## Protein changes in human leg skin wounds between day 1 and day 2 after wounding (1 to 142 of 1424)

Experimental full-thickness leg wounds in healthy older adults were biopsied at successive days, and each person was sampled at each time point. This comparison sets the wound at two days against the same wounds at one day, using isobaric tandem mass tag quantification. The first days after injury are dominated by inflammation, with neutrophils recruited from the blood.

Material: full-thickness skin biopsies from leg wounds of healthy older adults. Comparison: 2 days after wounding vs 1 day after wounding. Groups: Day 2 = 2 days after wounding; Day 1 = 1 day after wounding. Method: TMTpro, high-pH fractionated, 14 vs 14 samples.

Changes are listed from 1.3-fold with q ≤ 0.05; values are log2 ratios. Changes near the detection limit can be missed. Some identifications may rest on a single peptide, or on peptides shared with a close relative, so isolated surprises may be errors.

Of 3436 proteins compared, 788 were higher and 636 lower in “Day 2” than in “Day 1”.

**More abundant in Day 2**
{"Gene": "EPX", "Description": "Eosinophil peroxidase", "Log2 ratio": "+3.3", "Same direction in": "14/14", "q": "1e-09"}
{"Gene": "MCMBP", "Description": "Mini-chromosome maintenance complex-binding protein", "Log2 ratio": "+3.2", "Same direction in": "14/14", "q": "1e-08"}
{"Gene": "PARPBP", "Description": "PCNA-interacting partner", "Log2 ratio": "+3.1", "Same direction in": "14/14", "q": "3e-11"}
{"Gene": "CAMP", "Description": "Cathelicidin antimicrobial peptide", "Log2 ratio": "+2.9", "Same direction in": "14/14", "q": "1e-13"}
{"Gene": "UACA", "Description": "Uveal autoantigen with coiled-coil domains and ankyrin repeats", "Log2 ratio": "+2.8", "Same direction in": "14/14", "q": "7e-09"}
{"Gene": "ANKRD27", "Description": "Ankyrin repeat domain-containing protein 27", "Log2 ratio": "+2.8", "Same direction in": "9/9", "q": "7e-06"}
{"Gene": "CST7", "Description": "Cystatin-F", "Log2 ratio": "+2.8", "Same direction in": "14/14", "q": "1e-12"}
{"Gene": "PADI4", "Description": "Protein-arginine deiminase type-4", "Log2 ratio": "+2.6", "Same direction in": "14/14", "q": "7e-09"}
{"Gene": "GOLGA7", "Description": "Golgin subfamily A member 7", "Log2 ratio": "+2.6", "Same direction in": "9/9", "q": "1e-06"}
{"Gene": "SLC35A5", "Description": "UDP-sugar transporter protein SLC35A5", "Log2 ratio": "+2.5", "Same direction in": "9/9", "q": "2e-05"}
{"Gene": "RETN", "Description": "Resistin", "Log2 ratio": "+2.4", "Same direction in": "14/14", "q": "8e-14"}
{"Gene": "MMP9", "Description": "Matrix metalloproteinase-9", "Log2 ratio": "+2.4", "Same direction in": "14/14", "q": "3e-13"}
{"Gene": "PRTN3", "Description": "Myeloblastin", "Log2 ratio": "+2.4", "Same direction in": "14/14", "q": "6e-10"}
{"Gene": "INPP5K", "Description": "Inositol polyphosphate 5-phosphatase K", "Log2 ratio": "+2.3", "Same direction in": "9/9", "q": "1e-05"}
{"Gene": "LTF", "Description": "Lactotransferrin", "Log2 ratio": "+2.3", "Same direction in": "14/14", "q": "2e-10"}
{"Gene": "SIGLEC5", "Description": "Sialic acid-binding Ig-like lectin 5", "Log2 ratio": "+2.3", "Same direction in": "9/9", "q": "3e-06"}
{"Gene": "MPO", "Description": "Myeloperoxidase", "Log2 ratio": "+2.3", "Same direction in": "14/14", "q": "1e-11"}
{"Gene": "OLFM4", "Description": "Olfactomedin-4", "Log2 ratio": "+2.2", "Same direction in": "14/14", "q": "9e-09"}
{"Gene": "ELANE", "Description": "Neutrophil elastase", "Log2 ratio": "+2.2", "Same direction in": "14/14", "q": "6e-13"}
{"Gene": "LCN2", "Description": "Neutrophil gelatinase-associated lipocalin", "Log2 ratio": "+2.2", "Same direction in": "14/14", "q": "8e-14"}
{"Gene": "NLRC3", "Description": "NLR family CARD domain-containing protein 3", "Log2 ratio": "+2.2", "Same direction in": "14/14", "q": "3e-10"}
{"Gene": "HBB", "Description": "Hemoglobin subunit beta", "Log2 ratio": "+2.2", "Same direction in": "14/14", "q": "8e-10"}
{"Gene": "GCA", "Description": "Grancalcin", "Log2 ratio": "+2.2", "Same direction in": "14/14", "q": "8e-14"}
{"Gene": "SLC2A3", "Description": "Solute carrier family 2, facilitated glucose transporter member 3", "Log2 ratio": "+2.1", "Same direction in": "14/14", "q": "1e-12"}
{"Gene": "CA1", "Description": "Carbonic anhydrase 1", "Log2 ratio": "+2.1", "Same direction in": "14/14", "q": "3e-11"}
{"Gene": "S100A12", "Description": "Protein S100-A12", "Log2 ratio": "+2.1", "Same direction in": "14/14", "q": "1e-10"}
{"Gene": "SLC2A1", "Description": "Solute carrier family 2, facilitated glucose transporter member 1", "Log2 ratio": "+2.1", "Same direction in": "14/14", "q": "3e-10"}
{"Gene": "HBA1", "Description": "Hemoglobin subunit alpha", "Log2 ratio": "+2.1", "Same direction in": "14/14", "q": "2e-09"}
{"Gene": "MMP8", "Description": "Neutrophil collagenase", "Log2 ratio": "+2.1", "Same direction in": "14/14", "q": "8e-14"}
{"Gene": "CNTRL", "Description": "Centriolin", "Log2 ratio": "+2.1", "Same direction in": "14/14", "q": "6e-07"}
{"Gene": "MNDA", "Description": "Myeloid cell nuclear differentiation antigen", "Log2 ratio": "+2.1", "Same direction in": "14/14", "q": "1e-12"}
{"Gene": "EPB41", "Description": "Protein 4.1", "Log2 ratio": "+2.0", "Same direction in": "14/14", "q": "5e-10"}
{"Gene": "SLC4A1", "Description": "Band 3 anion transport protein", "Log2 ratio": "+2.0", "Same direction in": "14/14", "q": "2e-10"}
{"Gene": "ITGA2B", "Description": "Integrin alpha-IIb", "Log2 ratio": "+2.0", "Same direction in": "14/14", "q": "9e-09"}
{"Gene": "ITGB3", "Description": "Integrin beta-3", "Log2 ratio": "+2.0", "Same direction in": "14/14", "q": "1e-09"}
{"Gene": "POLA1", "Description": "DNA polymerase alpha catalytic subunit", "Log2 ratio": "+2.0", "Same direction in": "9/9", "q": "2e-07"}
{"Gene": "THBS1", "Description": "Thrombospondin-1", "Log2 ratio": "+2.0", "Same direction in": "14/14", "q": "1e-12"}
{"Gene": "S100P", "Description": "Protein S100-P", "Log2 ratio": "+2.0", "Same direction in": "13/14", "q": "1e-06"}
{"Gene": "GEMIN5", "Description": "Gem-associated protein 5", "Log2 ratio": "+2.0", "Same direction in": "14/14", "q": "1e-10"}
{"Gene": "CEACAM8", "Description": "Cell adhesion molecule CEACAM8", "Log2 ratio": "+2.0", "Same direction in": "14/14", "q": "8e-11"}
{"Gene": "VKORC1L1", "Description": "Vitamin K epoxide reductase complex subunit 1-like protein 1", "Log2 ratio": "+1.9", "Same direction in": "12/14", "q": "9e-06"}
{"Gene": "APOL3", "Description": "Apolipoprotein L3", "Log2 ratio": "+1.9", "Same direction in": "10/10", "q": "2e-05"}
{"Gene": "HBD", "Description": "Hemoglobin subunit delta", "Log2 ratio": "+1.9", "Same direction in": "14/14", "q": "5e-09"}
{"Gene": "CYBB", "Description": "NADPH oxidase 2", "Log2 ratio": "+1.9", "Same direction in": "14/14", "q": "6e-13"}
{"Gene": "F5", "Description": "Coagulation factor V", "Log2 ratio": "+1.9", "Same direction in": "14/14", "q": "5e-09"}
{"Gene": "S100A8", "Description": "Protein S100-A8", "Log2 ratio": "+1.9", "Same direction in": "14/14", "q": "6e-11"}
{"Gene": "PGLYRP1", "Description": "Peptidoglycan recognition protein 1", "Log2 ratio": "+1.9", "Same direction in": "14/14", "q": "3e-10"}
{"Gene": "SPTA1", "Description": "Spectrin alpha chain, erythrocytic 1", "Log2 ratio": "+1.9", "Same direction in": "14/14", "q": "7e-10"}
{"Gene": "DEFA1", "Description": "Neutrophil defensin 1", "Log2 ratio": "+1.9", "Same direction in": "9/9", "q": "7e-06"}
{"Gene": "CRISP3", "Description": "Cysteine-rich secretory protein 3", "Log2 ratio": "+1.9", "Same direction in": "14/14", "q": "2e-10"}
{"Gene": "BPGM", "Description": "Bisphosphoglycerate mutase", "Log2 ratio": "+1.9", "Same direction in": "14/14", "q": "4e-10"}
{"Gene": "CHIT1", "Description": "Chitotriosidase-1", "Log2 ratio": "+1.8", "Same direction in": "14/14", "q": "4e-10"}
{"Gene": "S100A9", "Description": "Protein S100-A9", "Log2 ratio": "+1.8", "Same direction in": "14/14", "q": "1e-10"}
{"Gene": "SPTB", "Description": "Spectrin beta chain, erythrocytic", "Log2 ratio": "+1.8", "Same direction in": "14/14", "q": "4e-10"}
{"Gene": "HK3", "Description": "Hexokinase-3", "Log2 ratio": "+1.8", "Same direction in": "14/14", "q": "6e-13"}
{"Gene": "EPB42", "Description": "Protein 4.2", "Log2 ratio": "+1.8", "Same direction in": "14/14", "q": "6e-10"}
{"Gene": "MRPS2", "Description": "Small ribosomal subunit protein uS2m", "Log2 ratio": "+1.8", "Same direction in": "9/9", "q": "3e-07"}
{"Gene": "CA2", "Description": "Carbonic anhydrase 2", "Log2 ratio": "+1.8", "Same direction in": "14/14", "q": "4e-08"}
{"Gene": "ANK1", "Description": "Ankyrin-1", "Log2 ratio": "+1.7", "Same direction in": "14/14", "q": "9e-10"}
{"Gene": "SLC39A14", "Description": "Metal cation symporter ZIP14", "Log2 ratio": "+1.7", "Same direction in": "9/9", "q": "3e-07"}
{"Gene": "HBG1", "Description": "Hemoglobin subunit gamma-1", "Log2 ratio": "+1.7", "Same direction in": "14/14", "q": "2e-07"}
{"Gene": "CLC", "Description": "Galectin-10", "Log2 ratio": "+1.6", "Same direction in": "14/14", "q": "2e-08"}
{"Gene": "CYBA", "Description": "Cytochrome b-245 light chain", "Log2 ratio": "+1.6", "Same direction in": "14/14", "q": "5e-08"}
{"Gene": "TGM2", "Description": "Protein-glutamine gamma-glutamyltransferase 2", "Log2 ratio": "+1.6", "Same direction in": "14/14", "q": "7e-09"}
{"Gene": "PRDX2", "Description": "Peroxiredoxin-2", "Log2 ratio": "+1.6", "Same direction in": "14/14", "q": "9e-08"}
{"Gene": "CDC73", "Description": "Parafibromin", "Log2 ratio": "+1.6", "Same direction in": "8/9", "q": 0.0003}
{"Gene": "ITGB2", "Description": "Integrin beta-2", "Log2 ratio": "+1.6", "Same direction in": "14/14", "q": "8e-11"}
{"Gene": "AHSP", "Description": "Alpha-hemoglobin-stabilizing protein", "Log2 ratio": "+1.6", "Same direction in": "14/14", "q": "8e-07"}
{"Gene": "ADD2", "Description": "Beta-adducin", "Log2 ratio": "+1.6", "Same direction in": "14/14", "q": "2e-09"}
{"Gene": "ANXA3", "Description": "Annexin A3", "Log2 ratio": "+1.5", "Same direction in": "14/14", "q": "3e-12"}
{"Gene": "CA3", "Description": "Carbonic anhydrase 3", "Log2 ratio": "+1.5", "Same direction in": "9/9", "q": "1e-06"}

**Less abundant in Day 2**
{"Gene": "H2AC21", "Protein name": "Histone H2A type 2-B", "Log2 ratio": -2.6, "Same direction in": "14/14", "q": "5e-13"}
{"Gene": "SELENOH", "Protein name": "Selenoprotein H", "Log2 ratio": -2.2, "Same direction in": "10/10", "q": "1e-10"}
{"Gene": "DCD", "Protein name": "Dermcidin", "Log2 ratio": -2.2, "Same direction in": "14/14", "q": "2e-06"}
{"Gene": "H2AC25", "Protein name": "Histone H2A type 3", "Log2 ratio": -2.0, "Same direction in": "14/14", "q": "2e-12"}
{"Gene": "MAGI2", "Protein name": "Membrane-associated guanylate kinase, WW and PDZ domain-containing protein 2", "Log2 ratio": -2.0, "Same direction in": "9/9", "q": 0.0004}
{"Gene": "CFAP97", "Protein name": "Cilia- and flagella-associated protein 97", "Log2 ratio": -2.0, "Same direction in": "9/9", "q": "2e-07"}
{"Gene": "SCGB2A2", "Protein name": "Mammaglobin-A", "Log2 ratio": -1.9, "Same direction in": "10/10", "q": 0.0003}
{"Gene": "CRIP1", "Protein name": "Cysteine-rich protein 1", "Log2 ratio": -1.8, "Same direction in": "14/14", "q": "3e-10"}
{"Gene": "H2BC26", "Protein name": "Histone H2B type 3-B", "Log2 ratio": -1.8, "Same direction in": "14/14", "q": "3e-11"}
{"Gene": "NUCKS1", "Protein name": "Nuclear ubiquitous casein and cyclin-dependent kinase substrate 1", "Log2 ratio": -1.8, "Same direction in": "14/14", "q": "3e-11"}
{"Gene": "GAP43", "Protein name": "Neuromodulin", "Log2 ratio": -1.8, "Same direction in": "14/14", "q": "3e-07"}
{"Gene": "DRAP1", "Protein name": "Dr1-associated corepressor", "Log2 ratio": -1.8, "Same direction in": "10/10", "q": "9e-08"}
{"Gene": "COL23A1", "Protein name": "Collagen alpha-1(XXIII) chain", "Log2 ratio": -1.8, "Same direction in": "13/14", "q": 0.0007}
{"Gene": "PPP1R1B", "Protein name": "Protein phosphatase 1 regulatory subunit 1B", "Log2 ratio": -1.7, "Same direction in": "10/10", "q": "3e-07"}
{"Gene": "PTMA", "Protein name": "Prothymosin alpha", "Log2 ratio": -1.7, "Same direction in": "14/14", "q": "1e-10"}
{"Gene": "H2AC20", "Protein name": "Histone H2A type 2-C", "Log2 ratio": -1.7, "Same direction in": "14/14", "q": "2e-11"}
{"Gene": "RNASE1", "Protein name": "Ribonuclease pancreatic", "Log2 ratio": -1.7, "Same direction in": "14/14", "q": "1e-11"}
{"Gene": "OGN", "Protein name": "Mimecan", "Log2 ratio": -1.6, "Same direction in": "14/14", "q": "2e-08"}
{"Gene": "HOPX", "Protein name": "Homeodomain-only protein", "Log2 ratio": -1.6, "Same direction in": "14/14", "q": "2e-11"}
{"Gene": "SPINK5", "Protein name": "Serine protease inhibitor Kazal-type 5", "Log2 ratio": -1.6, "Same direction in": "14/14", "q": "6e-10"}
{"Gene": "NDUFA7", "Protein name": "NADH dehydrogenase [ubiquinone] 1 alpha subcomplex subunit 7", "Log2 ratio": -1.5, "Same direction in": "14/14", "q": "2e-11"}
{"Gene": "TPPP3", "Protein name": "Tubulin polymerization-promoting protein family member 3", "Log2 ratio": -1.5, "Same direction in": "14/14", "q": "7e-10"}
{"Gene": "DAB2IP", "Protein name": "Disabled homolog 2-interacting protein", "Log2 ratio": -1.5, "Same direction in": "10/10", "q": "5e-06"}
{"Gene": "HAL", "Protein name": "Histidine ammonia-lyase", "Log2 ratio": -1.5, "Same direction in": "10/10", "q": "3e-07"}
{"Gene": "PAWR", "Protein name": "PRKC apoptosis WT1 regulator protein", "Log2 ratio": -1.5, "Same direction in": "14/14", "q": "5e-07"}
{"Gene": "AKT1S1", "Protein name": "Proline-rich AKT1 substrate 1", "Log2 ratio": -1.4, "Same direction in": "9/9", "q": "5e-08"}
{"Gene": "H4C1", "Protein name": "Histone H4", "Log2 ratio": -1.4, "Same direction in": "14/14", "q": "6e-10"}
{"Gene": "FABP7", "Protein name": "Fatty acid-binding protein, brain", "Log2 ratio": -1.4, "Same direction in": "14/14", "q": "2e-05"}
{"Gene": "RNASE4", "Protein name": "Ribonuclease 4", "Log2 ratio": -1.4, "Same direction in": "9/9", "q": "5e-09"}
{"Gene": "MUCL1", "Protein name": "Mucin-like protein 1", "Log2 ratio": -1.4, "Same direction in": "14/14", "q": "3e-07"}
{"Gene": "PCP4", "Protein name": "Calmodulin regulator protein PCP4", "Log2 ratio": -1.4, "Same direction in": "14/14", "q": "3e-05"}
{"Gene": "CRIP2", "Protein name": "Cysteine-rich protein 2", "Log2 ratio": -1.4, "Same direction in": "14/14", "q": "7e-09"}
{"Gene": "KIAA1143", "Protein name": "Uncharacterized protein KIAA1143", "Log2 ratio": -1.4, "Same direction in": "14/14", "q": "2e-06"}
{"Gene": "H2AZ2", "Protein name": "Histone H2A.V", "Log2 ratio": -1.4, "Same direction in": "14/14", "q": "5e-12"}
{"Gene": "DBI", "Protein name": "Acyl-CoA-binding protein", "Log2 ratio": -1.4, "Same direction in": "14/14", "q": "2e-07"}
{"Gene": "PI16", "Protein name": "Peptidase inhibitor 16", "Log2 ratio": -1.4, "Same direction in": "14/14", "q": "2e-08"}
{"Gene": "RPS15", "Protein name": "Small ribosomal subunit protein uS19", "Log2 ratio": -1.3, "Same direction in": "14/14", "q": "1e-09"}
{"Gene": "CSRP1", "Protein name": "Cysteine and glycine-rich protein 1", "Log2 ratio": -1.3, "Same direction in": "14/14", "q": "6e-08"}
{"Gene": "SLURP1", "Protein name": "Secreted Ly-6/uPAR-related protein 1", "Log2 ratio": -1.3, "Same direction in": "14/14", "q": "1e-08"}
{"Gene": "AGFG2", "Protein name": "Arf-GAP domain and FG repeat-containing protein 2", "Log2 ratio": -1.3, "Same direction in": "9/9", "q": 0.0001}
{"Gene": "TCEAL3", "Protein name": "Transcription elongation factor A protein-like 3", "Log2 ratio": -1.3, "Same direction in": "14/14", "q": "1e-08"}
{"Gene": "GOLGA6L6", "Protein name": "Golgin subfamily A member 6-like protein 6", "Log2 ratio": -1.3, "Same direction in": "9/9", "q": 0.0003}
{"Gene": "IMUP", "Protein name": "Immortalization up-regulated protein", "Log2 ratio": -1.3, "Same direction in": "12/14", "q": "1e-05"}
{"Gene": "METAP2", "Protein name": "Methionine aminopeptidase 2", "Log2 ratio": -1.3, "Same direction in": "12/14", "q": "5e-07"}
{"Gene": "PCNP", "Protein name": "PEST proteolytic signal-containing nuclear protein", "Log2 ratio": -1.3, "Same direction in": "14/14", "q": "1e-10"}
{"Gene": "DPT", "Protein name": "Dermatopontin", "Log2 ratio": -1.2, "Same direction in": "14/14", "q": "2e-09"}
{"Gene": "CMC4", "Protein name": "Cx9C motif-containing protein 4", "Log2 ratio": -1.2, "Same direction in": "10/10", "q": "1e-07"}
{"Gene": "SPART", "Protein name": "Spartin", "Log2 ratio": -1.2, "Same direction in": "8/9", "q": 0.0004}
{"Gene": "COL1A1", "Protein name": "Collagen alpha-1(I) chain", "Log2 ratio": -1.2, "Same direction in": "14/14", "q": 0.0001}
{"Gene": "UQCRB", "Protein name": "Cytochrome b-c1 complex subunit 7", "Log2 ratio": -1.2, "Same direction in": "12/14", "q": "1e-07"}
{"Gene": "SDF4", "Protein name": "45 kDa calcium-binding protein", "Log2 ratio": -1.2, "Same direction in": "14/14", "q": "2e-09"}
{"Gene": "CMA1", "Protein name": "Chymase", "Log2 ratio": -1.2, "Same direction in": "14/14", "q": "1e-05"}
{"Gene": "SLPI", "Protein name": "Antileukoproteinase", "Log2 ratio": -1.2, "Same direction in": "10/10", "q": "2e-05"}
{"Gene": "PTMS", "Protein name": "Parathymosin", "Log2 ratio": -1.2, "Same direction in": "14/14", "q": "2e-09"}
{"Gene": "LRRC63", "Protein name": "Leucine-rich repeat-containing protein 63", "Log2 ratio": -1.2, "Same direction in": "8/9", "q": 0.004}
{"Gene": "H3-3A", "Protein name": "Histone H3.3", "Log2 ratio": -1.2, "Same direction in": "14/14", "q": "1e-07"}
{"Gene": "MIDEAS", "Protein name": "Mitotic deacetylase-associated SANT domain protein", "Log2 ratio": -1.2, "Same direction in": "9/9", "q": 0.0004}
{"Gene": "CPA3", "Protein name": "Mast cell carboxypeptidase A", "Log2 ratio": -1.2, "Same direction in": "14/14", "q": "1e-05"}
{"Gene": "BANF1", "Protein name": "Barrier-to-autointegration factor", "Log2 ratio": -1.2, "Same direction in": "14/14", "q": "2e-09"}
{"Gene": "SMAP", "Protein name": "Small acidic protein", "Log2 ratio": -1.2, "Same direction in": "14/14", "q": "2e-09"}
{"Gene": "ARL3", "Protein name": "ADP-ribosylation factor-like protein 3", "Log2 ratio": -1.2, "Same direction in": "14/14", "q": "2e-09"}
{"Gene": "MRPL53", "Protein name": "Large ribosomal subunit protein mL53", "Log2 ratio": -1.2, "Same direction in": "13/14", "q": "3e-07"}
{"Gene": "MAPT", "Protein name": "Microtubule-associated protein tau", "Log2 ratio": -1.1, "Same direction in": "13/14", "q": "5e-06"}
{"Gene": "NHP2", "Protein name": "H/ACA ribonucleoprotein complex subunit 2", "Log2 ratio": -1.1, "Same direction in": "13/14", "q": "1e-07"}
{"Gene": "RPS20", "Protein name": "Small ribosomal subunit protein uS10", "Log2 ratio": -1.1, "Same direction in": "14/14", "q": "2e-10"}
{"Gene": "CPQ", "Protein name": "Carboxypeptidase Q", "Log2 ratio": -1.1, "Same direction in": "14/14", "q": "1e-10"}
{"Gene": "MBP", "Protein name": "Myelin basic protein", "Log2 ratio": -1.1, "Same direction in": "9/9", "q": "5e-05"}
{"Gene": "LPAR1", "Protein name": "Lysophosphatidic acid receptor 1", "Log2 ratio": -1.1, "Same direction in": "9/9", "q": 0.0005}
{"Gene": "RBM3", "Protein name": "RNA-binding protein 3", "Log2 ratio": -1.1, "Same direction in": "14/14", "q": "2e-09"}
{"Gene": "PLAC9", "Protein name": "Placenta-specific protein 9", "Log2 ratio": -1.1, "Same direction in": "10/10", "q": "1e-07"}
{"Gene": "DTNBP1", "Protein name": "Dysbindin", "Log2 ratio": -1.1, "Same direction in": "14/14", "q": "5e-07"}

Neutrophil granule proteins (myeloperoxidase, neutrophil elastase, myeloblastin, lactotransferrin, cathelicidin, olfactomedin-4, MMP9) are higher at day 2, consistent with neutrophils accumulating in the wound. Lower at day 2 are several histones, sweat-gland products such as dermcidin and mammaglobin-A, and neuronal proteins such as neuromodulin. These changes largely reflect shifting cell composition within the biopsy.